**ATP-citrate synthase (acly) in Xenopus tropicalis [A0A6I8QYX1]**

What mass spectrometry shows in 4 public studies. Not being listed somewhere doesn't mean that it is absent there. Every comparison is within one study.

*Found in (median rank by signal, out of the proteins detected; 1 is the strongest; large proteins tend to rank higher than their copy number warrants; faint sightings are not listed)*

embryo: #140 of 1900 (1 study)
toe tip: #890 of 2300 (1 study)
back skin: #850 of 2100 (1 study)
toe tip with claw: #1300 of 2100 (1 study)

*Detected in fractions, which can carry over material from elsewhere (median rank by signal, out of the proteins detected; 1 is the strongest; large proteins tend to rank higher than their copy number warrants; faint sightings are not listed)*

skin, stratum corneum: #92 of 1200 (1 study)

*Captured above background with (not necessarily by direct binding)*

HA-E2f1 pull-down vs control pull-down — anti-HA immunoprecipitates from stage 8 Xenopus tropicalis embryos — quantified only in E2f1 IP (n=2)

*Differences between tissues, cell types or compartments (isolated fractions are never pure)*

clawed inner toe tips vs back skin — Xenopus tropicalis — 2.6x lower (n=3)